Title: SAOUHSC_01275 Aquaporin family protein in Staphylococcus aureus [Q2FYZ6]

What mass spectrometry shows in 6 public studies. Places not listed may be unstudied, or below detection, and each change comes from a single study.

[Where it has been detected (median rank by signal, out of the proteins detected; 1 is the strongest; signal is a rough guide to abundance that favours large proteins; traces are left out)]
- cultured cells	no. 560 of 1600 (4 studies, 210 to 810)

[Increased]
- monensin-resistant mutant 2 vs susceptible parent strain — Staphylococcus aureus USA300 JE2 strains grown in Mueller-Hinton broth — 1.6x (n=2)
- monensin-resistant mutant 4 vs susceptible parent strain — Staphylococcus aureus USA300 JE2 strains grown in Mueller-Hinton broth — 1.5x (n=2)
- TiO2 nanotube surface vs plain 3D-printed titanium surface — Staphylococcus aureus NCTC 8325 bacteria adhered to 3D-printed Ti-6Al-4V ELI surfaces for 8 h — 4x (n=3)